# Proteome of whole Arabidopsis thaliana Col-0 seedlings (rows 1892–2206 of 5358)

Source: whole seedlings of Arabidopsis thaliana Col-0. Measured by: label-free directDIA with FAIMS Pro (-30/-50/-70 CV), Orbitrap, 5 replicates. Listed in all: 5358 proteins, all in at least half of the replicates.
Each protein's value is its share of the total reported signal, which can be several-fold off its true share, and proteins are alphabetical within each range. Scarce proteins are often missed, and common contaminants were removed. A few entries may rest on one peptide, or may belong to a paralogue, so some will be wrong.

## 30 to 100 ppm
symbol,accession,protein
4CL1,Q42524,4-coumarate--CoA ligase 1
AAE15,Q8W471,"Long-chain-fatty-acid--[acyl-carrier-protein] ligase AEE15, chloroplastic"
AAE7,Q8VZF1,"Acetate/butyrate--CoA ligase AAE7, peroxisomal"
AAP19-1/AAP19-2,Q8LEZ8,AP-1 complex subunit sigma-1
AATP2,P92935,"ADP,ATP carrier protein 2, chloroplastic"
ABCB28,Q8LPQ6,ABC transporter B family member 28
ABCC14,Q9LZJ5,ABC transporter C family member 14
ACA1,O04846,"Alpha carbonic anhydrase 1, chloroplastic"
ACA11,Q9M2L4,"Putative calcium-transporting ATPase 11, plasma membrane-type"
ACBP6,P57752,Acyl-CoA-binding domain-containing protein 6
ADF1,Q39250,Actin-depolymerizing factor 1
ADT6/ADT3,Q9SGD6,"Arogenate dehydratase/prephenate dehydratase 6, chloroplastic"
AGAL1,Q9FT97,Alpha-galactosidase 1
AHB2,O24521,Anaerobic nitrite reductase AHB2
AIG2C,Q9MBH1,Protein AIG2 C
AIG2LB,Q9FIX1,AIG2-like protein B
ALPHA-ADR,Q8LPL6,AP-2 complex subunit alpha-1
ALY1,Q8L773,THO complex subunit 4A
ALY2,Q8L719,THO complex subunit 4B
ALY4,Q6NQ72,THO complex subunit 4D
AOC4,Q93ZC5,"Allene oxide cyclase 4, chloroplastic"
APF2,Q9LNJ3,Aspartyl protease family protein 2
APG,Q9LU14,GDSL esterase/lipase APG
ARA1,O23461,L-arabinokinase
ARP4,Q84M92,Actin-related protein 4
ASP3,P46644,"Aspartate aminotransferase 3, chloroplastic"
AT1G02080,AT1G02080,transcription regulator
At1g05150,O23052,Uncharacterized TPR repeat-containing protein At1g05150
At1g06760,P26568,Histone H1.1
At1g07080,AT1G07080,Thioredoxin superfamily protein
AT1G09740,AT1G09740,Adenine nucleotide alpha hydrolases-like superfamily protein
AT1G10590,AT1G10590,Nucleic acid-binding%2C OB-fold-like protein
AT1G11360,AT1G11360,Adenine nucleotide alpha hydrolases-like superfamily protein
At1g14620,AT1G14620,decoy
At1g16790,AT1G16790,ribosomal protein-like protein
At1g17620,AT1G17620,Late embryogenesis abundant (LEA) hydroxyproline-rich glycoprotein family
At1g18060,AT1G18060,microbial collagenase
At1g18980,Q9LMC9,Germin-like protein subfamily T member 2
At1g19110,AT1G19110,inter-alpha-trypsin inhibitor heavy chain-like protein
At1g19130,AT1G19130,RmlC-like jelly roll fold protein
At1g20050,O48962,"Probable 3-beta-hydroxysteroid-Delta(8),Delta(7)-isomerase"
AT1G21350,AT1G21350,Thioredoxin superfamily protein
At1g27090,AT1G27090,glycine-rich protein
AT1G29700,AT1G29700,Metallo-hydrolase/oxidoreductase superfamily protein
At1g31730,Q8L7A9,AP-4 complex subunit epsilon
At1g33810,AT1G33810,zinc finger/BTB domain protein
At1g52600,AT1G52600,Peptidase S24/S26A/S26B/S26C family protein
At1g54500,AT1G54500,Rubredoxin-like superfamily protein
At1g56580,AT1G56580,plant/protein (Protein of unknown function%2C DUF538)
At1g65220,AT1G65220,ARM repeat superfamily protein
AT1G73650,AT1G73650,3-oxo-5-alpha-steroid 4-dehydrogenase (DUF1295)
At1g76810,AT1G76810,eukaryotic translation initiation factor 2 (eIF-2) family protein
At1g78820,Q9ZVA1,EP1-like glycoprotein 1
At2g23390,AT2G23390,acyl-CoA
AT2G28790,AT2G28790,Pathogenesis-related thaumatin superfamily protein
At2g30710,AT2G30710,Ypt/Rab-GAP domain of gyp1p superfamily protein
At2g33255,Q8RYE9,Haloacid dehalogenase-like hydrolase domain-containing protein At2g33255
At2g34560,AT2G34560,P-loop containing nucleoside triphosphate hydrolases superfamily protein
AT2G37020,AT2G37020,Translin family protein
At2g39960,P58684,Signal peptidase complex subunit 2
At2g43945,AT2G43945,Cysteine sulfinate desulfinase/cysteine desulfurase and related enzymes
At2g44050,O80575,"6,7-dimethyl-8-ribityllumazine synthase, chloroplastic"
At2g46140,O82355,Desiccation-related protein At2g46140
At3g02880,Q9M8T0,Probable inactive receptor kinase At3g02880
At3g04600,Q9SR15,"Tryptophan--tRNA ligase, cytoplasmic"
AT3G09980.1,AT3G09980.1,ankyrin repeat 30A-like protein (DUF662)
At3g13160,Q9LK57,Small ribosomal subunit protein mS79 (rPPR3b)
At3g15020,Q9LKA3,"Malate dehydrogenase 2, mitochondrial"
At3g15090,AT3G15090,GroES-like zinc-binding alcohol dehydrogenase family protein
At3g15980,Q8L828,Coatomer subunit beta'-3
At3g18390,AT3G18390,CRS1 / YhbY (CRM) domain-containing protein
AT3G23760.1,AT3G23760.1,transferring glycosyl group transferase
AT3G28290.1,AT3G28290.1,transmembrane protein%2C putative (DUF677)
AT3G32930,AT3G32930,6%2C7-dimethyl-8-ribityllumazine synthase
At3g46630,AT3G46630,DCL protein (DUF3223)
At3g51140,AT3G51140,DnaJ (DUF3353)
At4g02735,AT4G02735,F-box SKIP17-like protein
At4g10480,Q9SZY1,Nascent polypeptide-associated complex subunit alpha-like protein 4
At4g12980,Q9SV71,Cytochrome b561 and DOMON domain-containing protein At4g12980
At4g15630,Q8L8Z1,CASP-like protein 1E1
At4g17830,Q9C5C4,Acetylornithine deacetylase
At4g18930,O04147,Cyclic phosphodiesterase
At4g27640,AT4G27640,ARM repeat superfamily protein
AT4G28706,AT4G28706,pfkB-like carbohydrate kinase family protein
AT4G31340,AT4G31340,myosin heavy chain-like protein
At4g33500,Q93V88,Probable protein phosphatase 2C 62
At4g36945,AT4G36945,PLC-like phosphodiesterases superfamily protein
AT4G38350.1,AT4G38350.1,Patched family protein
AT5G01650,AT5G01650,Tautomerase/MIF superfamily protein
At5g02940,Q8VZM7,Putative ion channel POLLUX-like 1
At5g03900,Q8GW20,"Uncharacterized protein At5g03900, chloroplastic"
At5g08300,P68209,"Succinate--CoA ligase [ADP-forming] subunit alpha-1, mitochondrial"
At5g11680,AT5G11680,classical AGP protein
AT5G16940,AT5G16940,carbon-sulfur lyase
At5g19680,Q84WJ9,Protein phosphatase 1 regulatory inhibitor subunit PPP1R7 homolog
At5g21060,AT5G21060,Glyceraldehyde-3-phosphate dehydrogenase-like family protein
AT5G24165,AT5G24165,(thale cress) hypothetical protein
At5g24460,AT5G24460,RING-H2 zinc finger protein
At5g27430,Q53YF3,Signal peptidase complex subunit 3B
At5g35970,AT5G35970,P-loop containing nucleoside triphosphate hydrolases superfamily protein
AT5G37360.1,AT5G37360.1,LOW protein
At5g38830,B3LFA4,"Cysteine--tRNA ligase 2, cytoplasmic"
At5g38940,Q9FMA8,Germin-like protein subfamily 1 member 11
At5g47030,Q96252,"ATP synthase subunit delta', mitochondrial"
At5g53070,AT5G53070,Ribosomal protein L9/RNase H1
AT5G54370.1,AT5G54370.1,Late embryogenesis abundant (LEA) protein-like protein
AT5G54750,AT5G54750,Transport protein particle (TRAPP) component
AT5G56350.1,AT5G56350.1,Pyruvate kinase family protein
At5g58110,AT5G58110,chaperone binding / ATPase activator
At5g58490,AT5G58490,NAD(P)-binding Rossmann-fold superfamily protein
At5g65840,AT5G65840,Thioredoxin superfamily protein
AVPL1,Q56ZN6,Pyrophosphate-energized membrane proton pump 2
BAM2,O65258,"Beta-amylase 2, chloroplastic"
BRO1,F4HXZ1,Vacuolar-sorting protein BRO1
BSK6,Q9M324,Serine/threonine-protein kinase BSK6
BXL5,Q9LJN4,Probable beta-D-xylosidase 5
CBSX1,O23193,"CBS domain-containing protein CBSX1, chloroplastic"
CCS,Q9LD47,"Copper chaperone for superoxide dismutase, chloroplastic/cytosolic"
CER2,Q39048,Protein ECERIFERUM 2
CHL,Q9STS7,Chloroplastic lipocalin
CHLG,Q38833,"Chlorophyll synthase, chloroplastic"
CHLI2,Q5XF33,"Magnesium-chelatase subunit ChlI-2, chloroplastic"
CJD1,Q93WG3,"Protein CHLOROPLAST J-LIKE DOMAIN 1, chloroplastic"
CLH1,O22527,Chlorophyllase-1
CLO,Q9LNC5,110 kDa U5 small nuclear ribonucleoprotein component CLO
COPT5,Q93VM8,Copper transporter 5
COR15B,Q9SIN5,"Protein COLD-REGULATED 15B, chloroplastic"
COX1,P60620,Cytochrome c oxidase subunit 1
COX5B-2,Q9SSB8,"Cytochrome c oxidase subunit 5b-2, mitochondrial"
CPK21,Q9ZSA2,Calcium-dependent protein kinase 21
CPN60B3,C0Z361,"Chaperonin 60 subunit beta 3, chloroplastic"
CRA1,P15455,12S seed storage protein CRA1
CRC,Q96318,12S seed storage protein CRC
CRR42,F4K6X0,"Protein CHLORORESPIRATORY REDUCTION 42, chloroplastic"
CRRSP55,Q9LV60,Cysteine-rich repeat secretory protein 55
CSD1,P24704,Superoxide dismutase [Cu-Zn] 1
CSI1,F4IIM1,Protein CELLULOSE SYNTHASE INTERACTIVE 1
CSN8,P43255,COP9 signalosome complex subunit 8
CuAOzeta,Q8L866,"Amine oxidase [copper-containing] zeta, peroxisomal"
CYP79F1,Q949U1,Dihomomethionine N-hydroxylase
DCP5,Q9C658,Protein decapping 5
DRP1E,Q9FNX5,Phragmoplastin DRP1E
DRP3B,Q8LFT2,Dynamin-related protein 3B
ECI2,O23299,"Enoyl-CoA delta isomerase 2, peroxisomal"
EFTS,Q5XF75,"Elongation factor Ts, mitochondrial"
EGY1,Q949Y5,"Probable zinc metalloprotease EGY1, chloroplastic"
EMB3004,Q9SQT8,"Bifunctional 3-dehydroquinate dehydratase/shikimate dehydrogenase, chloroplastic"
ENO3,Q9ZW34,Cytosolic enolase 3
ERD7,O48832,"Protein EARLY-RESPONSIVE TO DEHYDRATION 7, chloroplastic"
ERF1-3,P35614,Eukaryotic peptide chain release factor subunit 1-3
FACE1,Q8RX88,CAAX prenyl protease 1 homolog
FACT,Q9FFQ7,Fatty alcohol:caffeoyl-CoA acyltransferase
FAX3,Q9ZVH7,"Protein FATTY ACID EXPORT 3, chloroplastic"
FKFBP,Q9MB58,"6-phosphofructo-2-kinase/fructose-2,6-bisphosphatase"
FLK,Q9SR13,Flowering locus K homology domain
FOLD4,O65271,"Bifunctional protein FolD 4, chloroplastic"
FTIP4,Q9C8H3,FT-interacting protein 4
FTSZ1,Q42545,"Cell division protein FtsZ homolog 1, chloroplastic"
FTSZ2-2,Q9LXJ0,"Cell division protein FtsZ homolog 2-2, chloroplastic"
FYPP3,Q9LHE7,Phytochrome-associated serine/threonine-protein phosphatase 3
G6PD6,Q9FJI5,"Glucose-6-phosphate 1-dehydrogenase 6, cytoplasmic"
GAMMA-ADR,Q84K16,AP-1 complex subunit gamma-1
GAMMACA3,Q94AU7,"Gamma carbonic anhydrase 3, mitochondrial"
GASA4,P46690,Gibberellin-regulated protein 4
GGAT2,Q9S7E9,Glutamate--glyoxylate aminotransferase 2
GH3.15,Q8GZ29,Indole-3-acetic acid-amido synthetase GH3.15
GID8,Q84WK5,Protein GID8 homolog
GLX2-4,Q8LDW8,"Probable hydroxyacylglutathione hydrolase 2, chloroplastic"
GRXC5,Q8GWS0,"Glutaredoxin-C5, chloroplastic"
GRXS16,Q8H7F6,"Bifunctional monothiol glutaredoxin-S16, chloroplastic"
GSTF7,Q9SRY5,Glutathione S-transferase F7
GSTU1,Q9ZW30,Glutathione S-transferase U1
GSTU17,Q9FUS8,Glutathione S-transferase U17
GSTU7,Q9ZW24,Glutathione S-transferase U7
GUN4,Q9LX31,"Tetrapyrrole-binding protein, chloroplastic"
HCF101,Q6STH5,"Fe-S cluster assembly factor HCF101, chloroplastic"
HDT3,Q9LZR5,Histone deacetylase HDT3
HGO,Q9ZRA2,"Homogentisate 1,2-dioxygenase"
HIR2,Q9CAR7,Hypersensitive-induced response protein 2
HIRD11,Q9SLJ2,Dehydrin HIRD11
HISN1A,Q9S762,"ATP phosphoribosyltransferase 1, chloroplastic"
HISN2,O82768,"Histidine biosynthesis bifunctional protein hisIE, chloroplastic"
HOP2,Q5XEP2,Hsp70-Hsp90 organizing protein 2
HSP70-4,Q9LHA8,Heat shock 70 kDa protein 4
HXK1,Q42525,Hexokinase-1
IGMT4,Q9LPU8,Indole glucosinolate O-methyltransferase 4
IMDH3,Q9SA14,"3-isopropylmalate dehydrogenase 3, chloroplastic"
IMPL1,Q94F00,"Phosphatase IMPL1, chloroplastic"
ISPD,P69834,"2-C-methyl-D-erythritol 4-phosphate cytidylyltransferase, chloroplastic"
ITPK1,Q9SBA5,Inositol-tetrakisphosphate 1-kinase 1
JMJ30,Q8RWR1,Lysine-specific demethylase JMJ30
KLCR1,O81629,Protein KINESIN LIGHT CHAIN-RELATED 1
LA1,Q93ZV7,La protein 1
LAC3,Q56YT0,Laccase-3
LGALDH,O81884,L-galactose dehydrogenase
LHCA5,Q9C639,"Photosystem I chlorophyll a/b-binding protein 5, chloroplastic"
LHCB2.1,Q9SHR7,"Chlorophyll a-b binding protein 2.1, chloroplastic"
LOG8,Q84MC2,Cytokinin riboside 5'-monophosphate phosphoribohydrolase LOG8
LSF2,Q9SRK5,"Phosphoglucan phosphatase LSF2, chloroplastic"
LSM2,Q1H595,Sm-like protein LSM2
LTA3,Q0WQF7,"Dihydrolipoyllysine-residue acetyltransferase component 1 of pyruvate dehydrogenase complex, mitochondrial"
LTO1,Q8L540,Thiol-disulfide oxidoreductase LTO1
MAD1,Q9LTY1,Mitotic spindle checkpoint protein MAD1
MDAR4,Q9LK94,"Monodehydroascorbate reductase 4, peroxisomal"
MES10,Q8S9K8,Methylesterase 10
MPC4,O49636,Mitochondrial pyruvate carrier 4
MPK4,Q39024,Mitogen-activated protein kinase 4
MSRB2,Q9C5C8,"Peptide methionine sulfoxide reductase B2, chloroplastic"
NDB2,Q94BV7,"External alternative NAD(P)H-ubiquinone oxidoreductase B2, mitochondrial"
NHL3,Q9FNH6,NDR1/HIN1-like protein 3
OEP80,Q9C5J8,"Outer envelope protein 80, chloroplastic"
OST3B,Q9SYB5,Probable dolichyl-diphosphooligosaccharide--protein glycosyltransferase subunit 3B
OTC,O50039,"Ornithine transcarbamylase, chloroplastic"
OTU1,Q8LG98,OVARIAN TUMOR DOMAIN-containing deubiquitinating enzyme 1
OVA7,Q8RWT8,"Serine--tRNA ligase, chloroplastic/mitochondrial"
OXA1L,Q9SKD3,Mitochondrial inner membrane protein OXA1-like
P67,Q8GWE0,"Pentatricopeptide repeat-containing protein At4g16390, chloroplastic"
PCK1,Q9T074,Phosphoenolpyruvate carboxykinase (ATP) 1
PDF2.2,Q39182,Defensin-like protein 2
PDIL1-6,Q66GQ3,Protein disulfide isomerase-like 1-6
PDS5A,B6EUB3,Sister chromatid cohesion protein PDS5 homolog A
PECT1,Q9ZVI9,Ethanolamine-phosphate cytidylyltransferase
PER31,Q9LHA7,Peroxidase 31
PER45,Q96522,Peroxidase 45
PER57,Q43729,Peroxidase 57
PER69,Q96511,Peroxidase 69
PER72,Q9FJZ9,Peroxidase 72
PFP-BETA1,Q8W4M5,Pyrophosphate--fructose 6-phosphate 1-phosphotransferase subunit beta 1
PGIP1,Q9M5J9,Polygalacturonase inhibitor 1
PGIP2,Q9M5J8,Polygalacturonase inhibitor 2
PGL5,Q8LEV7,Probable 6-phosphogluconolactonase 5
PGLP2,Q8GWU0,Phosphoglycolate phosphatase 2
PHB4,Q9LK25,"Prohibitin-4, mitochondrial"
PHB6,Q9SIL6,"Prohibitin-6, mitochondrial"
PIP1-1,P61837,Aquaporin PIP1-1
PIP1.4,Q39196,Probable aquaporin PIP1-4
PIP2-3,P30302,Aquaporin PIP2-3
PLDDELTA,Q9C5Y0,Phospholipase D delta
PME1,Q43867,Pectinesterase 1
PMI1,Q9C8E6,Protein PLASTID MOVEMENT IMPAIRED 1
PNSL4,Q9SCY3,"Photosynthetic NDH subunit of lumenal location 4, chloroplastic"
PPC3,Q84VW9,Phosphoenolpyruvate carboxylase 3
PPD1,O23403,"PsbP domain-containing protein 1, chloroplastic"
PPOX2,Q8S9J1,"Protoporphyrinogen oxidase 2, chloroplastic/mitochondrial"
PRORP1,Q66GI4,"Proteinaceous RNase P 1, chloroplastic/mitochondrial"
PRP39-1,Q93ZR3,Pre-mRNA-processing factor 39-1
PRS5,O64888,"Ribose-phosphate pyrophosphokinase 5, chloroplastic"
PSAE2,Q9S714,"Photosystem I reaction center subunit IV B, chloroplastic"
PSRP6,Q9FKP0,Large ribosomal subunit protein cL38
PTAC10,F4JF21,Protein PLASTID TRANSCRIPTIONALLY ACTIVE 10
PTAC2,Q9S7Q2,"Pentatricopeptide repeat-containing protein At1g74850, chloroplastic"
PTP1,O82656,Protein-tyrosine-phosphatase PTP1
PUR2,P52420,"Phosphoribosylamine--glycine ligase, chloroplastic"
PUR5,Q05728,"Phosphoribosylformylglycinamidine cyclo-ligase, chloroplastic"
PVA11,Q8VZ95,Vesicle-associated protein 1-1
RABG3B,O04157,Ras-related protein RABG3b
RANGAP1,Q9LE82,RAN GTPase-activating protein 1
RD21C,Q9LT78,Probable cysteine protease RD21C
RFS6,Q8RX87,Probable galactinol--sucrose galactosyltransferase 6
RGGB,O23593,RGG repeats nuclear RNA binding protein B
RH6,Q94BV4,DEAD-box ATP-dependent RNA helicase 6
RHON1,Q94K75,"Rho-N domain-containing protein 1, chloroplastic"
RIBA3,Q9FN89,"Monofunctional riboflavin biosynthesis protein RIBA 3, chloroplastic"
rpl33,P56796,Large ribosomal subunit protein bL33c
RPP3B,Q9LVC9,Large ribosomal subunit protein P3y
RPS19C,Q9FNP8,Small ribosomal subunit protein eS19x
RSZ22A,Q9SJA6,Serine/arginine-rich splicing factor RSZ22A
SBE2.1,O23647,"1,4-alpha-glucan-branching enzyme 2-1, chloroplastic/amyloplastic"
SBT1.8,Q9ZUF6,Subtilisin-like protease SBT1.8
SBT3.13,Q8GUK4,Subtilisin-like protease SBT3.13
SCPL29,Q949Q7,Serine carboxypeptidase-like 29
SCPL34,Q0WPR4,Serine carboxypeptidase-like 34
SCPL9,O64811,Serine carboxypeptidase-like 9
SDH2-1,Q8LBZ7,"Succinate dehydrogenase [ubiquinone] iron-sulfur subunit 1, mitochondrial"
SDRA,Q9S9W2,Short-chain dehydrogenase/reductase SDRA
SEC23D,Q9ZQH3,Protein transport protein SEC23 D
SEC6,Q94AI6,Exocyst complex component SEC6
SGT1B,Q9SUT5,Protein SGT1 homolog B
SHM2,Q94C74,"Serine hydroxymethyltransferase 2, mitochondrial"
SKP1B,Q9FHW7,SKP1-like protein 1B
SMD3B,Q9LM92,Small nuclear ribonucleoprotein SmD3b
SNF4,Q944A6,Sucrose nonfermenting 4-like protein
SQD2,Q8S4F6,Sulfoquinovosyl transferase SQD2
SR34A,A2RVS6,Serine/arginine-rich splicing factor SR34A
SS1,Q9FNF2,"Starch synthase 1, chloroplastic/amyloplastic"
SUC1/SUC5,Q39232,Sucrose transport protein SUC1
SUC2,Q39231,Sucrose transport protein SUC2
SUS1,P49040,Sucrose synthase 1
TENA_E,Q9ASY9,Bifunctional TENA-E protein
TIC40,Q9FMD5,"Protein TIC 40, chloroplastic"
TIM23-2,Q38820,Mitochondrial import inner membrane translocase subunit TIM23-2
TIM50,Q8VYE2,Mitochondrial import inner membrane translocase subunit TIM50
TMN8,F4KIB2,Transmembrane 9 superfamily member 8
TPL,Q94AI7,Protein TOPLESS
TPLATE,F4J8D3,Protein TPLATE
TPS7,Q9LMI0,"Probable alpha,alpha-trehalose-phosphate synthase [UDP-forming] 7"
TRX2,Q38879,Thioredoxin H2
TSN2,Q9FLT0,Ribonuclease TUDOR 2
UBC1/UBC2,P25865,Ubiquitin-conjugating enzyme E2 1
UBP13,Q84WU2,Ubiquitin C-terminal hydrolase 13
UGE1,Q42605,Bifunctional UDP-glucose 4-epimerase and UDP-xylose 4-epimerase 1
UGT74C1,Q9SKC1,UDP-glycosyltransferase 74C1
UGT78D1,Q9S9P6,Flavonol-3-O-rhamnosyltransferase
UPL1,Q8GY23,E3 ubiquitin-protein ligase UPL1
USP,Q9C5I1,UDP-sugar pyrophosphorylase
VAMP727,Q9M376,Vesicle-associated membrane protein 727
VCS,Q9LTT8,Enhancer of mRNA-decapping protein 4
VDAC4,Q9FKM2,Mitochondrial outer membrane protein porin 4
VLN3,O81645,Villin-3
VLN4,O65570,Villin-4
WAV2,Q8RXP6,Alpha/beta hydrolase domain-containing protein WAV2
XK2,Q949W8,Xylulose kinase 2
XPO1,Q9SMV6,Protein EXPORTIN 1A
XTH24,P24806,Xyloglucan endotransglucosylase/hydrolase protein 24
ZYP1A,Q9LME2,Synaptonemal complex protein 1